Ras-related protein Rab-27A (RAB27A), Canis lupus

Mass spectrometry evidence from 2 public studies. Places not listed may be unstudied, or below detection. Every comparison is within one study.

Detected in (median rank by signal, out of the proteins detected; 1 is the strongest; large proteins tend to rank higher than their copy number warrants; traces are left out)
mammary tumor | no. 1300 of 2000 (1 study)

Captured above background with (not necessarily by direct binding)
anti-GFP pull-downs from MDCK-C7 cells expressing tagged human claudins or GFP; claudin 10b pull-down vs GFP alone: 2.6× (n=4)
anti-GFP pull-downs from MDCK-C7 cells expressing tagged human claudins or GFP; claudin 12 pull-down vs GFP alone: 2.6× (n=4)